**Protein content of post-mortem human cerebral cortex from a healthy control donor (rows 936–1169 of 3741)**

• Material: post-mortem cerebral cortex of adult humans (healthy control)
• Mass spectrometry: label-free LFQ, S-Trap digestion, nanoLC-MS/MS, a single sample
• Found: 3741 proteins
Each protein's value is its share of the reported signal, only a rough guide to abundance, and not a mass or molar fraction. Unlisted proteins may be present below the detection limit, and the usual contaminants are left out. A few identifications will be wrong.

936. VAT1, Synaptic vesicle membrane protein VAT-1 homolog  0.014%
937. APOO, MICOS complex subunit MIC26  0.014%
938. KYAT3, Kynurenine--oxoglutarate transaminase 3  0.014%
939. CAB39, Calcium-binding protein 39  0.014%
940. ALDH1B1, Aldehyde dehydrogenase X, mitochondrial  0.014%
941. YKT6, Synaptobrevin homolog YKT6  0.014%
942. GNA13, Guanine nucleotide-binding protein subunit alpha-13  0.014%
943. RPS20, Small ribosomal subunit protein uS10  0.014%
944. RDX, Radixin  0.014%
945. PSMC2, 26S proteasome regulatory subunit 7  0.014%
946. CDC37, Hsp90 co-chaperone Cdc37  0.014%
947. BLVRB, Flavin reductase (NADPH)  0.014%
948. PDIA6, Protein disulfide-isomerase A6  0.014%
949. CLIC4, Chloride intracellular channel protein 4  0.014%
950. KHSRP, Far upstream element-binding protein 2  0.014%
951. NTM, Neurotrimin  0.014%
952. PPM1A, Protein phosphatase 1A  0.014%
953. RPLP0/RPLP0P6, Large ribosomal subunit protein uL10  0.014%
954. MPC2, Mitochondrial pyruvate carrier 2  0.014%
955. PCDH1, Protocadherin-1  0.013%
956. PSMA3, Proteasome subunit alpha type-3  0.013%
957. CPNE6, Copine-6  0.013%
958. EPS15L1, Epidermal growth factor receptor substrate 15-like 1  0.013%
959. NDUFA11, NADH dehydrogenase [ubiquinone] 1 alpha subcomplex subunit 11  0.013%
960. RBP1, Retinol-binding protein 1  0.013%
961. VAMP1, Vesicle-associated membrane protein 1  0.013%
962. PPP2R2A, Serine/threonine-protein phosphatase 2A 55 kDa regulatory subunit B alpha isoform  0.013%
963. GDAP1L1, Ganglioside-induced differentiation-associated protein 1-like 1  0.013%
964. ARF4, ADP-ribosylation factor 4  0.013%
965. PCCB, Propionyl-CoA carboxylase beta chain, mitochondrial  0.013%
966. PPP3R1, Calcineurin subunit B type 1  0.013%
967. MIF, Macrophage migration inhibitory factor  0.013%
968. NRXN3, Neurexin-3  0.013%
969. PSMA1, Proteasome subunit alpha type-1  0.013%
970. RPL11, Large ribosomal subunit protein uL5  0.013%
971. RPS19, Small ribosomal subunit protein eS19  0.013%
972. PLXNA1, Plexin-A1  0.013%
973. CRYL1, Lambda-crystallin homolog  0.013%
974. CAPZA1, F-actin-capping protein subunit alpha-1  0.013%
975. CYRIA, CYFIP-related Rac1 interactor A  0.013%
976. PSMD1, 26S proteasome non-ATPase regulatory subunit 1  0.013%
977. EIF4H, Eukaryotic translation initiation factor 4H  0.013%
978. ERMN, Ermin  0.013%
979. NDUFA5, NADH dehydrogenase [ubiquinone] 1 alpha subcomplex subunit 5  0.013%
980. HNRNPUL2, Heterogeneous nuclear ribonucleoprotein U-like protein 2  0.013%
981. GPHN, Gephyrin  0.013%
982. ARF6, ADP-ribosylation factor 6  0.013%
983. ARHGAP1, Rho GTPase-activating protein 1  0.013%
984. SLC9A1, Sodium/hydrogen exchanger 1  0.013%
985. RPSA, Small ribosomal subunit protein uS2  0.013%
986. DIRAS2, GTP-binding protein Di-Ras2  0.013%
987. EPDR1, Mammalian ependymin-related protein 1  0.013%
988. HIBCH, 3-hydroxyisobutyryl-CoA hydrolase, mitochondrial  0.013%
989. DCLK2, Serine/threonine-protein kinase DCLK2  0.013%
990. DCXR, L-xylulose reductase  0.013%
991. STXBP5L, Syntaxin-binding protein 5-like  0.013%
992. H2AZ2/H2AZ1, Histone H2A.V  0.013%
993. HIBADH, 3-hydroxyisobutyrate dehydrogenase, mitochondrial  0.013%
994. FXYD6, FXYD domain-containing ion transport regulator 6  0.013%
995. GSS, Glutathione synthetase  0.013%
996. ANXA11, Annexin A11  0.013%
997. NPTX1, Neuronal pentraxin-1  0.012%
998. RAB6A, Ras-related protein Rab-6A  0.012%
999. CALU, Calumenin  0.012%
1000. RPL23A, Large ribosomal subunit protein uL23  0.012%
1001. ACOT9, Acyl-coenzyme A thioesterase 9, mitochondrial  0.012%
1002. APPL1, DCC-interacting protein 13-alpha  0.012%
1003. CYRIB, CYFIP-related Rac1 interactor B  0.012%
1004. NQO1, NAD(P)H dehydrogenase [quinone] 1  0.012%
1005. NUTF2, Nuclear transport factor 2  0.012%
1006. RPS11, Small ribosomal subunit protein uS17  0.012%
1007. SUGT1, Protein SGT1 homolog  0.012%
1008. CPNE3, Copine-3  0.012%
1009. ADAM22, Disintegrin and metalloproteinase domain-containing protein 22  0.012%
1010. PSIP1, PC4 and SFRS1-interacting protein  0.012%
1011. PSMC3, 26S proteasome regulatory subunit 6A  0.012%
1012. CUL2, Cullin-2  0.012%
1013. LGALSL, Galectin-related protein  0.012%
1014. AHSA1, Activator of 90 kDa heat shock protein ATPase homolog 1  0.012%
1015. H1-0, Histone H1.0  0.012%
1016. PTK2B, Protein-tyrosine kinase 2-beta  0.012%
1017. FGB, Fibrinogen beta chain  0.012%
1018. GABRB2, Gamma-aminobutyric acid receptor subunit beta-2  0.012%
1019. RPS6, Small ribosomal subunit protein eS6  0.012%
1020. HNRNPDL, Heterogeneous nuclear ribonucleoprotein D-like  0.012%
1021. NDUFV3, NADH dehydrogenase [ubiquinone] flavoprotein 3, mitochondrial  0.012%
1022. DNAJA2, DnaJ homolog subfamily A member 2  0.012%
1023. MLF2, Myeloid leukemia factor 2  0.012%
1024. PHACTR1, Phosphatase and actin regulator 1  0.012%
1025. PEPD, Xaa-Pro dipeptidase  0.012%
1026. HMGB1/HMGB1P1, High mobility group protein B1  0.012%
1027. ARPC3, Actin-related protein 2/3 complex subunit 3  0.012%
1028. CPE, Carboxypeptidase E  0.012%
1029. SCG2, Secretogranin-2  0.012%
1030. MAT2B, Methionine adenosyltransferase 2 subunit beta  0.012%
1031. KGD4, Alpha-ketoglutarate dehydrogenase component 4  0.012%
1032. SHTN1, Shootin-1  0.012%
1033. RPS16, Small ribosomal subunit protein uS9  0.012%
1034. CAMK4, Calcium/calmodulin-dependent protein kinase type IV  0.012%
1035. NCS1, Neuronal calcium sensor 1  0.012%
1036. DDX6, Probable ATP-dependent RNA helicase DDX6  0.012%
1037. ARL3, ADP-ribosylation factor-like protein 3  0.012%
1038. G6PD, Glucose-6-phosphate 1-dehydrogenase  0.012%
1039. RPL12, Large ribosomal subunit protein uL11  0.012%
1040. SEC14L2, SEC14-like protein 2  0.012%
1041. PRNP, Major prion protein  0.012%
1042. SRGAP3, SLIT-ROBO Rho GTPase-activating protein 3  0.012%
1043. ACAD9, Complex I assembly factor ACAD9, mitochondrial  0.012%
1044. IPO5, Importin-5  0.012%
1045. ACP1, Low molecular weight phosphotyrosine protein phosphatase  0.012%
1046. NDRG4, Protein NDRG4  0.012%
1047. COX7C, Cytochrome c oxidase subunit 7C, mitochondrial  0.012%
1048. RAB21, Ras-related protein Rab-21  0.012%
1049. CAPN2, Calpain-2 catalytic subunit  0.011%
1050. WDR47, WD repeat-containing protein 47  0.011%
1051. DNAJC11, DnaJ homolog subfamily C member 11  0.011%
1052. RFTN1, Raftlin  0.011%
1053. RPL22, Large ribosomal subunit protein eL22  0.011%
1054. RYR2, Ryanodine receptor 2  0.011%
1055. ASAH1, Acid ceramidase  0.011%
1056. WDR37, WD repeat-containing protein 37  0.011%
1057. NONO, Non-POU domain-containing octamer-binding protein  0.011%
1058. CRK, Adapter molecule crk  0.011%
1059. GPS1, COP9 signalosome complex subunit 1  0.011%
1060. ABI2, Abl interactor 2  0.011%
1061. CARS1, Cysteine--tRNA ligase, cytoplasmic  0.011%
1062. GNAZ, Guanine nucleotide-binding protein G(z) subunit alpha  0.011%
1063. PPP5C, Serine/threonine-protein phosphatase 5  0.011%
1064. AP1M1, AP-1 complex subunit mu-1  0.011%
1065. ETFDH, Electron transfer flavoprotein-ubiquinone oxidoreductase, mitochondrial  0.011%
1066. SLC8A1, Sodium/calcium exchanger 1  0.011%
1067. RPS14, Small ribosomal subunit protein uS11  0.011%
1068. GPRIN1, G protein-regulated inducer of neurite outgrowth 1  0.011%
1069. PSMD13, 26S proteasome non-ATPase regulatory subunit 13  0.011%
1070. HAPLN4, Hyaluronan and proteoglycan link protein 4  0.011%
1071. RPL13A/RPL13AP3, Large ribosomal subunit protein uL13  0.011%
1072. LRRC10B, Leucine-rich repeat-containing protein 10B  0.011%
1073. VPS29, Vacuolar protein sorting-associated protein 29  0.011%
1074. VGF, Neurosecretory protein VGF  0.011%
1075. ECH1, Delta(3,5)-Delta(2,4)-dienoyl-CoA isomerase, mitochondrial  0.011%
1076. SYNCRIP, Heterogeneous nuclear ribonucleoprotein Q  0.011%
1077. CEP170B, Centrosomal protein of 170 kDa protein B  0.011%
1078. MBLAC2, Acyl-coenzyme A thioesterase MBLAC2  0.011%
1079. PPME1, Protein phosphatase methylesterase 1  0.011%
1080. BLVRA, Biliverdin reductase A  0.011%
1081. USO1, General vesicular transport factor p115  0.011%
1082. UPF1, Regulator of nonsense transcripts 1  0.011%
1083. DBNL, Drebrin-like protein  0.011%
1084. CBR3, Carbonyl reductase [NADPH] 3  0.011%
1085. SACM1L, Phosphatidylinositol-3-phosphatase SAC1  0.011%
1086. GAD2, Glutamate decarboxylase 2  0.011%
1087. OAT, Ornithine aminotransferase, mitochondrial  0.011%
1088. GNPDA1, Glucosamine-6-phosphate deaminase 1  0.011%
1089. ERP29, Endoplasmic reticulum resident protein 29  0.011%
1090. C3, Complement C3  0.011%
1091. PAFAH1B3, Platelet-activating factor acetylhydrolase IB subunit alpha1  0.011%
1092. SYT7, Synaptotagmin-7  0.011%
1093. UBE2L3/UBE2L5, Ubiquitin-conjugating enzyme E2 L3  0.011%
1094. SCAMP1, Secretory carrier-associated membrane protein 1  0.011%
1095. KARS1, Lysine--tRNA ligase  0.011%
1096. NDUFA3, NADH dehydrogenase [ubiquinone] 1 alpha subcomplex subunit 3  0.011%
1097. GYG1, Glycogenin-1  0.011%
1098. PSMB1, Proteasome subunit beta type-1  0.011%
1099. SERPINB6, Serpin B6  0.011%
1100. IQSEC2, IQ motif and SEC7 domain-containing protein 2  0.011%
1101. RAP1GAP, Rap1 GTPase-activating protein 1  0.011%
1102. S100B, Protein S100-B  0.011%
1103. RPS13, Small ribosomal subunit protein uS15  0.011%
1104. NFS1, Cysteine desulfurase  0.011%
1105. STX7, Syntaxin-7  0.011%
1106. APOA4, Apolipoprotein A-IV  0.011%
1107. DIRAS1, GTP-binding protein Di-Ras1  0.011%
1108. A2M, Alpha-2-macroglobulin  0.011%
1109. RPL21, Large ribosomal subunit protein eL21  0.01%
1110. CMPK1, UMP-CMP kinase  0.01%
1111. GRIPAP1, GRIP1-associated protein 1  0.01%
1112. TMPO, Lamina-associated polypeptide 2, isoforms beta/gamma  0.01%
1113. CRKL, Crk-like protein  0.01%
1114. SLC2A1, Solute carrier family 2, facilitated glucose transporter member 1  0.01%
1115. FABP7, Fatty acid-binding protein, brain  0.01%
1116. RAD23B, UV excision repair protein RAD23 homolog B  0.01%
1117. XPO1, Exportin-1  0.01%
1118. PSMD12, 26S proteasome non-ATPase regulatory subunit 12  0.01%
1119. DNAJB2, DnaJ homolog subfamily B member 2  0.01%
1120. GLTP, Glycolipid transfer protein  0.01%
1121. STAT1, Signal transducer and activator of transcription 1-alpha/beta  0.01%
1122. AHNAK2, Protein AHNAK2  0.01%
1123. MTX2, Metaxin-2  0.01%
1124. NIT2, Omega-amidase NIT2  0.01%
1125. PSMC5, 26S proteasome regulatory subunit 8  0.01%
1126. GRIN1, Glutamate receptor ionotropic, NMDA 1  0.01%
1127. HSDL2, Hydroxysteroid dehydrogenase-like protein 2  0.01%
1128. EIF2S3/EIF2S3B, Eukaryotic translation initiation factor 2 subunit 3  0.01%
1129. PDIA4, Protein disulfide-isomerase A4  0.01%
1130. BDH1, D-beta-hydroxybutyrate dehydrogenase, mitochondrial  0.01%
1131. PPM1H, Protein phosphatase 1H  0.01%
1132. APEX1, DNA repair nuclease/redox regulator APEX1  0.01%
1133. PRKAR2A, cAMP-dependent protein kinase type II-alpha regulatory subunit  0.01%
1134. PNPLA8, Calcium-independent phospholipase A2-gamma  0.01%
1135. TMEM30A, Cell cycle control protein 50A  0.01%
1136. IDH1, Isocitrate dehydrogenase [NADP] cytoplasmic  0.01%
1137. TBCD, Tubulin-specific chaperone D  0.01%
1138. CDH13, Cadherin-13  0.01%
1139. ACSS1, Acetyl-coenzyme A synthetase 2-like, mitochondrial  0.01%
1140. STXBP6, Syntaxin-binding protein 6  0.01%
1141. MYL12A/MYL12B, Myosin regulatory light chain 12A  0.01%
1142. ACADM, Medium-chain specific acyl-CoA dehydrogenase, mitochondrial  0.01%
1143. TST, Thiosulfate sulfurtransferase  0.0099%
1144. PALS2, Protein PALS2  0.0099%
1145. FERMT2, Fermitin family homolog 2  0.0099%
1146. SLC44A1, Choline transporter-like protein 1  0.0099%
1147. KCNAB2, Voltage-gated potassium channel subunit beta-2  0.0099%
1148. PIP4K2C, Phosphatidylinositol 5-phosphate 4-kinase type-2 gamma  0.0099%
1149. TECR, Very-long-chain enoyl-CoA reductase  0.0099%
1150. ATCAY, Caytaxin  0.0099%
1151. KIF5B, Kinesin-1 heavy chain  0.0099%
1152. IPO7, Importin-7  0.0099%
1153. ADAM23, Disintegrin and metalloproteinase domain-containing protein 23  0.0099%
1154. RHOG, Rho-related GTP-binding protein RhoG  0.0099%
1155. CUL5, Cullin-5  0.0098%
1156. GSPT1/GSPT2, Eukaryotic peptide chain release factor GTP-binding subunit ERF3A  0.0098%
1157. BCAP29, B-cell receptor-associated protein 29  0.0098%
1158. LAMB2, Laminin subunit beta-2  0.0098%
1159. RPS12, Small ribosomal subunit protein eS12  0.0098%
1160. EPHA4, Ephrin type-A receptor 4  0.0098%
1161. ARFGAP1, ADP-ribosylation factor GTPase-activating protein 1  0.0098%
1162. RAP2A, Ras-related protein Rap-2a  0.0098%
1163. ACADSB, Short/branched chain specific acyl-CoA dehydrogenase, mitochondrial  0.0098%
1164. RPL38, Large ribosomal subunit protein eL38  0.0098%
1165. GLIPR2, Golgi-associated plant pathogenesis-related protein 1  0.0098%
1166. RPS15A, Small ribosomal subunit protein uS8  0.0097%
1167. CDS2, Phosphatidate cytidylyltransferase 2  0.0097%
1168. EXOC1, Exocyst complex component 1  0.0097%
1169. LIN7A, Protein lin-7 homolog A  0.0097%